# ZEAMMB73_Zm00001d018535, Brick1 in Zea mays [A0A1D6HQ77]

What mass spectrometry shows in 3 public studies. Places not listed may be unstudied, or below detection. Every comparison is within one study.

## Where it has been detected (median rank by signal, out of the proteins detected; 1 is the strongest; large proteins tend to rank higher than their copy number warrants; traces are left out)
- root: rank 620 of 2200 (1 study)

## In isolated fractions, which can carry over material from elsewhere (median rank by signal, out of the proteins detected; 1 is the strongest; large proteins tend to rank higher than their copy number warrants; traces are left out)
- root apoplast, apoplastic fluid: rank 260 of 1200 (1 study)
- leaf, depleted of abundant proteins: rank 540 of 2100 (1 study)